**Escherichia coli bioD1 (ATP-dependent dethiobiotin synthetase BioD 1)**

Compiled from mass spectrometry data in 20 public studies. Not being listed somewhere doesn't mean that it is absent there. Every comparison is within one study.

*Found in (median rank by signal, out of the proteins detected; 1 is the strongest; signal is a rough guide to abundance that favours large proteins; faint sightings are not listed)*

cultured cells; #840 of 1700 (14 studies, middle half 640 to 1100)
cultured cells (Escherichia coli with Escherichia virus T7); #1100 of 2700 (1 study)
biofilm; #1300 of 2200 (2 studies, 1000 to 1600)

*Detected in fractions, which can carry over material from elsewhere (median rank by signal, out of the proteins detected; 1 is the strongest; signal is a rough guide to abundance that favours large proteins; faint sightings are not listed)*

cultured cells, protein aggregates; #240 of 2400 (1 study)
cultured cells, soluble fraction; #540 of 2100 (1 study)

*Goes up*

editing-deficient IleRS vs wild-type IleRS, both with clpB deletion and valine added — Escherichia coli K-12 cells — 2.2-fold (n=4)
editing-deficient IleRS vs wild-type IleRS, both with clpB deletion and norvaline added — Escherichia coli K-12 cells — 2.2-fold (n=4)
valine added vs no addition, editing-deficient IleRS with clpB deletion — Escherichia coli K-12 cells — 2-fold (n=4)
norvaline added vs no addition, editing-deficient IleRS with clpB deletion — Escherichia coli K-12 cells — 3.7-fold (n=4); this study has 2 more such comparisons
aerobic vs anaerobic growth, wild type — uropathogenic Escherichia coli CFT073 cells grown in MOPS glucose minimal medium — 1.5-fold (n=3)
hfq deletion vs wild type — Escherichia coli K-12 MG1655 cells grown in Gutnick minimal medium and nitrogen-starved for 24 h — 1.5-fold (n=3)
nitroxoline-resistant mutant M1 vs wild type — Escherichia coli ATCC 25922 grown to early stationary phase in Mueller-Hinton broth — 2.3-fold (n=4)
nitroxoline-resistant mutant M7 vs wild type — Escherichia coli ATCC 25922 grown to early stationary phase in Mueller-Hinton broth — 1.8-fold (n=4)
nitroxoline-resistant mutant M10 vs wild type — Escherichia coli ATCC 25922 grown to early stationary phase in Mueller-Hinton broth — 3.8-fold (n=4)
corramycin (0.125x MIC) vs DMSO — Escherichia coli ATCC 25922 cells grown in LB to early stationary phase — 1.6-fold (n=4)
K4M* strain vs K4e parental strain, during mevalonate production — engineered formatotrophic Escherichia coli K4 strains carrying the mevalonate pathway plasmid — 2.3-fold (n=4)
evolved K4Me1 vs K4e parental strain, during mevalonate production — engineered formatotrophic Escherichia coli K4 strains carrying the mevalonate pathway plasmid — 2.1-fold (n=4)
evolved K4Me2 vs K4e parental strain, during mevalonate production — engineered formatotrophic Escherichia coli K4 strains carrying the mevalonate pathway plasmid — 2.8-fold (n=4)
Resc4 expression vs natural metC expression — soluble fraction of E. coli delta metC cells grown in minimal medium to stationary phase — 3.7-fold (n=3)

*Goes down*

exponential phase vs lag phase — Escherichia coli K-12 DH5α cells grown in M9LB medium — 1.7-fold (n=3)
glucose plus casamino acids vs glucose only, argR deletion — Escherichia coli BW25113 cells grown in M9 minimal medium — 1.6-fold (n=3)